Title: Arabidopsis thaliana At3g52250 – Duplicated homeodomain-like superfamily protein [AT3G52250]

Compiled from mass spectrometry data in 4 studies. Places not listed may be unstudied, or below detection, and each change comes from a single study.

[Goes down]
- leaves of 28-day-old Arabidopsis thaliana plants; pNHP1 line vs wild type: 2× (n=3)
- leaves of 28-day-old Arabidopsis thaliana plants; pNHP2 line vs wild type: 2.3× (n=3)

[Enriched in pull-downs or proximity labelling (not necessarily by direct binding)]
- streptavidin pull-downs from 10-day-old Arabidopsis thaliana seedlings; ACINUS-TurboID vs TurboID-YFP control: 5.3× (n=3)
- streptavidin pull-downs from 10-day-old Arabidopsis thaliana seedlings; ACINUSΔRSB-TurboID vs TurboID-YFP control: 2.8× (n=3)
- streptavidin pull-downs from 10-day-old Arabidopsis thaliana seedlings; PININ-TurboID vs TurboID-YFP control: quantified only in PININ-TurboID (n=3)
- streptavidin pull-downs from biotin-treated Arabidopsis thaliana seedlings expressing TurboID fusions; RSB-TurboID pull-down vs YFP-TurboID control: 2.6× (n=3)
- GFP-trap pull-downs from nuclei of Arabidopsis thaliana shoot tissue; AP1 pull-down vs YFP alone: 7.5× (n=3)